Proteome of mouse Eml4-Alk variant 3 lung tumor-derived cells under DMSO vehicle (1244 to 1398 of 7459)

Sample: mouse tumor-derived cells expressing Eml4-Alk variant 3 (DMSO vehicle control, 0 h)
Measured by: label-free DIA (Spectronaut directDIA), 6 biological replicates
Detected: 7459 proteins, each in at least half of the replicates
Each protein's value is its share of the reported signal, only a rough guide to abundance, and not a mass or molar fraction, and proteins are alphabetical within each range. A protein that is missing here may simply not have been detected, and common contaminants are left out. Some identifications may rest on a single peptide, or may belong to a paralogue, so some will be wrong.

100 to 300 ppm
{"gene": "Cops7a", "accession": "Q9CZ04", "protein name": "COP9 signalosome complex subunit 7a"}
{"gene": "Efhd2", "accession": "Q8C845", "protein name": "EF-hand domain-containing protein D2"}
{"gene": "Ethe1", "accession": "Q9DCM0", "protein name": "Persulfide dioxygenase ETHE1, mitochondrial"}
{"gene": "Gnai3", "accession": "Q9DC51", "protein name": "Guanine nucleotide-binding protein G(i) subunit alpha-3"}
{"gene": "Nif3l1", "accession": "Q9EQ80", "protein name": "NIF3-like protein 1"}
{"gene": "Rpa1", "accession": "Q8VEE4", "protein name": "Replication protein A 70 kDa DNA-binding subunit"}

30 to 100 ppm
{"gene": "2200002D01Rik", "accession": "Q9D809", "protein": "RIKEN cDNA 2200002D01 gene"}
{"gene": "Aamp", "accession": "J3QN89", "protein": "Angio-associated migratory protein"}
{"gene": "Acbd3", "accession": "Q8BMP6", "protein": "Golgi resident protein GCP60"}
{"gene": "Acot1", "accession": "O55137", "protein": "Acyl-coenzyme A thioesterase 1"}
{"gene": "Acot9", "accession": "Q9R0X4", "protein": "Acyl-coenzyme A thioesterase 9, mitochondrial"}
{"gene": "Agpat1", "accession": "O35083", "protein": "1-acyl-sn-glycerol-3-phosphate acyltransferase alpha"}
{"gene": "Ahcyl1", "accession": "Q80SW1", "protein": "S-adenosylhomocysteine hydrolase-like protein 1"}
{"gene": "Ap1g1", "accession": "P22892", "protein": "AP-1 complex subunit gamma-1"}
{"gene": "Arid1a", "accession": "E9QAQ7", "protein": "AT-rich interactive domain-containing protein 1A"}
{"gene": "Arl8b", "accession": "Q9CQW2", "protein": "ADP-ribosylation factor-like protein 8B"}
{"gene": "Arpin", "accession": "Q9D0A3", "protein": "Arpin"}
{"gene": "Asph", "accession": "Q8BSY0", "protein": "Aspartyl/asparaginyl beta-hydroxylase"}
{"gene": "Atp13a1", "accession": "Q9EPE9", "protein": "Endoplasmic reticulum transmembrane helix translocase"}
{"gene": "Atp6v1b2", "accession": "P62814", "protein": "V-type proton ATPase subunit B, brain isoform"}
{"gene": "Bax", "accession": "Q07813", "protein": "Apoptosis regulator BAX"}
{"gene": "Baz1b", "accession": "Q9Z277", "protein": "Tyrosine-protein kinase BAZ1B"}
{"gene": "Bltp3b", "accession": "A2RSJ4", "protein": "Bridge-like lipid transfer protein family member 3B"}
{"gene": "Bop1", "accession": "P97452", "protein": "Ribosome biogenesis protein BOP1"}
{"gene": "C3", "accession": "P01027", "protein": "Complement C3"}
{"gene": "Capn1", "accession": "O35350", "protein": "Calpain-1 catalytic subunit"}
{"gene": "Casp8", "accession": "O89110", "protein": "Caspase-8"}
{"gene": "Cat", "accession": "P24270", "protein": "Catalase"}
{"gene": "Cbx5", "accession": "Q61686", "protein": "Chromobox protein homolog 5"}
{"gene": "Ccdc124", "accession": "Q9D8X2", "protein": "Coiled-coil domain-containing protein 124"}
{"gene": "Cdc123", "accession": "Q8CII2", "protein": "Translation initiation factor eIF2 assembly protein"}
{"gene": "Cept1", "accession": "Q8BGS7", "protein": "Choline/ethanolaminephosphotransferase 1"}
{"gene": "Cherp", "accession": "Q8CGZ0", "protein": "Calcium homeostasis endoplasmic reticulum protein"}
{"gene": "Clpp", "accession": "O88696", "protein": "ATP-dependent Clp protease proteolytic subunit, mitochondrial"}
{"gene": "Cops2", "accession": "P61202", "protein": "COP9 signalosome complex subunit 2"}
{"gene": "Cops8", "accession": "Q8VBV7", "protein": "COP9 signalosome complex subunit 8"}
{"gene": "Coro1b", "accession": "Q9WUM3", "protein": "Coronin-1B"}
{"gene": "Coro1c", "accession": "Q9WUM4", "protein": "Coronin-1C"}
{"gene": "Cox5a", "accession": "P12787", "protein": "Cytochrome c oxidase subunit 5A, mitochondrial"}
{"gene": "Cox6b1", "accession": "P56391", "protein": "Cytochrome c oxidase subunit 6B1"}
{"gene": "Csnk2b", "accession": "P67871", "protein": "Casein kinase II subunit beta"}
{"gene": "Cul2", "accession": "Q9D4H8", "protein": "Cullin-2"}
{"gene": "Cul4b", "accession": "A2A432", "protein": "Cullin-4B"}
{"gene": "Cwc22", "accession": "Q8C5N3", "protein": "Pre-mRNA-splicing factor CWC22 homolog"}
{"gene": "Cxadr", "accession": "P97792", "protein": "Coxsackievirus and adenovirus receptor homolog"}
{"gene": "D030056L22Rik", "accession": "Q8VCE4", "protein": "Uncharacterized protein C9orf40 homolog"}
{"gene": "Ddah1", "accession": "Q9CWS0", "protein": "N(G),N(G)-dimethylarginine dimethylaminohydrolase 1"}
{"gene": "Ddx42", "accession": "Q810A7", "protein": "ATP-dependent RNA helicase DDX42"}
{"gene": "Dnajc10", "accession": "Q9DC23", "protein": "DnaJ homolog subfamily C member 10"}
{"gene": "Dync1li1", "accession": "Q8R1Q8", "protein": "Cytoplasmic dynein 1 light intermediate chain 1"}
{"gene": "Ebp", "accession": "P70245", "protein": "3-beta-hydroxysteroid-Delta(8),Delta(7)-isomerase"}
{"gene": "Eci1", "accession": "P42125", "protein": "Enoyl-CoA delta isomerase 1, mitochondrial"}
{"gene": "Elp1", "accession": "Q7TT37", "protein": "Elongator complex protein 1"}
{"gene": "Ero1a", "accession": "Q8R180", "protein": "ERO1-like protein alpha"}
{"gene": "Far1", "accession": "Q922J9", "protein": "Fatty acyl-CoA reductase 1"}
{"gene": "Fkbp9", "accession": "Q9Z247", "protein": "Peptidyl-prolyl cis-trans isomerase FKBP9"}
{"gene": "Gdi1", "accession": "P50396", "protein": "Rab GDP dissociation inhibitor alpha"}
{"gene": "Gemin5", "accession": "Q8BX17", "protein": "Gem-associated protein 5"}
{"gene": "Gfpt1", "accession": "P47856", "protein": "Glutamine--fructose-6-phosphate aminotransferase [isomerizing] 1"}
{"gene": "Gmfb", "accession": "Q9CQI3", "protein": "Glia maturation factor beta"}
{"gene": "Gnas", "accession": "P63094", "protein": "Guanine nucleotide-binding protein G(s) subunit alpha isoforms short"}
{"gene": "Grhpr", "accession": "Q91Z53", "protein": "Glyoxylate reductase/hydroxypyruvate reductase"}
{"gene": "Grwd1", "accession": "Q810D6", "protein": "Glutamate-rich WD repeat-containing protein 1"}
{"gene": "H2ac21", "accession": "Q64522", "protein": "Histone H2A type 2-B"}
{"gene": "Hdac1", "accession": "O09106", "protein": "Histone deacetylase 1"}
{"gene": "Hnrnpll", "accession": "Q921F4", "protein": "Heterogeneous nuclear ribonucleoprotein L-like"}
{"gene": "Idi1", "accession": "P58044", "protein": "Isopentenyl-diphosphate Delta-isomerase 1"}
{"gene": "Immt", "accession": "Q8CAQ8", "protein": "MICOS complex subunit Mic60"}
{"gene": "Itga1", "accession": "Q3V3R4", "protein": "Integrin alpha-1"}
{"gene": "Itga2", "accession": "Q62469", "protein": "Integrin alpha-2"}
{"gene": "Jam2", "accession": "Q9JI59", "protein": "Junctional adhesion molecule B"}
{"gene": "Kansl3", "accession": "A2RSY1", "protein": "KAT8 regulatory NSL complex subunit 3"}
{"gene": "Kpna3", "accession": "O35344", "protein": "Importin subunit alpha-4"}
{"gene": "Luc7l", "accession": "Q9CYI4", "protein": "Putative RNA-binding protein Luc7-like 1"}
{"gene": "Lypla1", "accession": "P97823", "protein": "Acyl-protein thioesterase 1"}
{"gene": "Macf1", "accession": "F7ACR9", "protein": "Microtubule-actin cross-linking factor 1"}
{"gene": "Map1lc3b", "accession": "Q9CQV6", "protein": "Microtubule-associated protein 1 light chain 3 beta"}
{"gene": "Mgst2", "accession": "A2RST1", "protein": "Microsomal glutathione S-transferase 2"}
{"gene": "Mprip", "accession": "Q5SWZ5", "protein": "Myosin phosphatase Rho-interacting protein"}
{"gene": "Mrpl12", "accession": "Q9DB15", "protein": "Large ribosomal subunit protein bL12m"}
{"gene": "Mtarc2", "accession": "Q922Q1", "protein": "Mitochondrial amidoxime reducing component 2"}
{"gene": "Mtx1", "accession": "P47802", "protein": "Metaxin-1"}
{"gene": "Naa10", "accession": "Q9QY36", "protein": "N-alpha-acetyltransferase 10"}
{"gene": "Ndrg3", "accession": "Q9QYF9", "protein": "Protein NDRG3"}
{"gene": "Ndufb10", "accession": "Q9DCS9", "protein": "NADH dehydrogenase [ubiquinone] 1 beta subcomplex subunit 10"}
{"gene": "Ndufs2", "accession": "Q91WD5", "protein": "NADH dehydrogenase [ubiquinone] iron-sulfur protein 2, mitochondrial"}
{"gene": "Nrdc", "accession": "Q8BHG1", "protein": "Nardilysin"}
{"gene": "Nrm", "accession": "Q8VC65", "protein": "Nurim"}
{"gene": "Nup205", "accession": "A0A0J9YUD5", "protein": "Nucleoporin 205"}
{"gene": "Nup214", "accession": "Q80U93", "protein": "Nuclear pore complex protein Nup214"}
{"gene": "Nup50", "accession": "Q9JIH2", "protein": "Nuclear pore complex protein Nup50"}
{"gene": "Nup88", "accession": "Q8CEC0", "protein": "Nuclear pore complex protein Nup88"}
{"gene": "Ostf1", "accession": "Q62422", "protein": "Osteoclast-stimulating factor 1"}
{"gene": "Pcbd1", "accession": "P61458", "protein": "Pterin-4-alpha-carbinolamine dehydratase"}
{"gene": "Pcdh1", "accession": "F7BJK1", "protein": "Protocadherin 1"}
{"gene": "Pck2", "accession": "Q8BH04", "protein": "Phosphoenolpyruvate carboxykinase [GTP], mitochondrial"}
{"gene": "Pds5b", "accession": "F8WHU5", "protein": "Sister chromatid cohesion protein PDS5 homolog B"}
{"gene": "Pik3c2a", "accession": "Q61194", "protein": "Phosphatidylinositol 4-phosphate 3-kinase C2 domain-containing subunit alpha"}
{"gene": "Plcb3", "accession": "P51432", "protein": "1-phosphatidylinositol 4,5-bisphosphate phosphodiesterase beta-3"}
{"gene": "Plrg1", "accession": "Q922V4", "protein": "Pleiotropic regulator 1"}
{"gene": "Pmpca", "accession": "Q9DC61", "protein": "Mitochondrial-processing peptidase subunit alpha"}
{"gene": "Pmpcb", "accession": "Q9CXT8", "protein": "Mitochondrial-processing peptidase subunit beta"}
{"gene": "Ppih", "accession": "A2BGI8", "protein": "Peptidyl-prolyl cis-trans isomerase"}
{"gene": "Ppp1r7", "accession": "Q3UM45", "protein": "Protein phosphatase 1 regulatory subunit 7"}
{"gene": "Prkaa1", "accession": "Q5EG47", "protein": "5'-AMP-activated protein kinase catalytic subunit alpha-1"}
{"gene": "Prpf40a", "accession": "Q9R1C7", "protein": "Pre-mRNA-processing factor 40 homolog A"}
{"gene": "Prpf6", "accession": "Q91YR7", "protein": "Pre-mRNA-processing factor 6"}
{"gene": "Psmd8", "accession": "Q9CX56", "protein": "26S proteasome non-ATPase regulatory subunit 8"}
{"gene": "Pspc1", "accession": "Q8R326", "protein": "Paraspeckle component 1"}
{"gene": "Ptgfrn", "accession": "Q9WV91", "protein": "Prostaglandin F2 receptor negative regulator"}
{"gene": "Pycr2", "accession": "Q922Q4", "protein": "Pyrroline-5-carboxylate reductase 2"}
{"gene": "Rab21", "accession": "P35282", "protein": "Ras-related protein Rab-21"}
{"gene": "Rab22a", "accession": "P35285", "protein": "Ras-related protein Rab-22A"}
{"gene": "Ranbp2", "accession": "Q9ERU9", "protein": "E3 SUMO-protein ligase RanBP2"}
{"gene": "Rnf213", "accession": "E9Q555", "protein": "E3 ubiquitin-protein ligase RNF213"}
{"gene": "Rnmt", "accession": "Q9D0L8", "protein": "mRNA cap guanine-N(7) methyltransferase"}
{"gene": "Rnpep", "accession": "Q8VCT3", "protein": "Aminopeptidase B"}
{"gene": "Rpa2", "accession": "Q62193", "protein": "Replication protein A 32 kDa subunit"}
{"gene": "Rps6ka3", "accession": "P18654", "protein": "Ribosomal protein S6 kinase alpha-3"}
{"gene": "Sacm1l", "accession": "Q9EP69", "protein": "Phosphatidylinositol-3-phosphatase SAC1"}
{"gene": "Scrib", "accession": "Q80U72", "protein": "Protein scribble homolog"}
{"gene": "Sec13", "accession": "Q9D1M0", "protein": "Protein SEC13 homolog"}
{"gene": "Sec23ip", "accession": "G3X928", "protein": "SEC23-interacting protein"}
{"gene": "Sec24c", "accession": "G3X972", "protein": "Sec24-related gene family, member C (S. cerevisiae)"}
{"gene": "Sfxn1", "accession": "Q99JR1", "protein": "Sideroflexin-1"}
{"gene": "Slk", "accession": "O54988", "protein": "STE20-like serine/threonine-protein kinase"}
{"gene": "Smarca4", "accession": "Q3TKT4", "protein": "SWI/SNF-related matrix-associated actin-dependent regulator of chromatin subfamily A member 4"}
{"gene": "Smc2", "accession": "Q8CG48", "protein": "Structural maintenance of chromosomes protein 2"}
{"gene": "Snrnp40", "accession": "Q6PE01", "protein": "U5 small nuclear ribonucleoprotein 40 kDa protein"}
{"gene": "Snx9", "accession": "Q91VH2", "protein": "Sorting nexin-9"}
{"gene": "Son", "accession": "H9KV00", "protein": "Protein SON"}
{"gene": "Spcs3", "accession": "Q6ZWQ7", "protein": "Signal peptidase complex subunit 3"}
{"gene": "Srsf11", "accession": "Q3UIX4", "protein": "Serine and arginine-rich-splicing factor 11"}
{"gene": "Sucla2", "accession": "Q9Z2I9", "protein": "Succinate--CoA ligase [ADP-forming] subunit beta, mitochondrial"}
{"gene": "Supt16h", "accession": "Q920B9", "protein": "FACT complex subunit SPT16"}
{"gene": "Tacc3", "accession": "Q9JJ11", "protein": "Transforming acidic coiled-coil-containing protein 3"}
{"gene": "Tes", "accession": "Q3ULB1", "protein": "Testin"}
{"gene": "Thoc2", "accession": "B1AZI6", "protein": "THO complex subunit 2"}
{"gene": "Tmed10", "accession": "Q9D1D4", "protein": "Transmembrane emp24 domain-containing protein 10"}
{"gene": "Tmem109", "accession": "Q3UBX0", "protein": "Voltage-gated monoatomic cation channel TMEM109"}
{"gene": "Tmem33", "accession": "Q9CR67", "protein": "Transmembrane protein 33"}
{"gene": "Tmem43", "accession": "Q9DBS1", "protein": "Transmembrane protein 43"}
{"gene": "Tmsb10", "accession": "Q6ZWY8", "protein": "Thymosin beta-10"}
{"gene": "Tomm40", "accession": "Q9QYA2", "protein": "Mitochondrial import receptor subunit TOM40 homolog"}
{"gene": "Tpd52l2", "accession": "Q9CYZ2", "protein": "Tumor protein D54"}
{"gene": "Trip13", "accession": "Q3UA06", "protein": "Pachytene checkpoint protein 2 homolog"}
{"gene": "Tsg101", "accession": "Q61187", "protein": "Tumor susceptibility gene 101 protein"}
{"gene": "Ttc7a", "accession": "Q8BGB2", "protein": "Tetratricopeptide repeat protein 7A"}
{"gene": "U2af1", "accession": "Q9D883", "protein": "Splicing factor U2AF 35 kDa subunit"}
{"gene": "Uck2", "accession": "Q99PM9", "protein": "Uridine-cytidine kinase 2"}
{"gene": "Ufm1", "accession": "P61961", "protein": "Ubiquitin-fold modifier 1"}
{"gene": "Usp39", "accession": "Q3TIX9", "protein": "Ubiquitin carboxyl-terminal hydrolase 39"}
{"gene": "Vbp1", "accession": "P61759", "protein": "Prefoldin subunit 3"}
{"gene": "Vps29", "accession": "Q9QZ88", "protein": "Vacuolar protein sorting-associated protein 29"}
{"gene": "Xrcc5", "accession": "P27641", "protein": "X-ray repair cross-complementing protein 5"}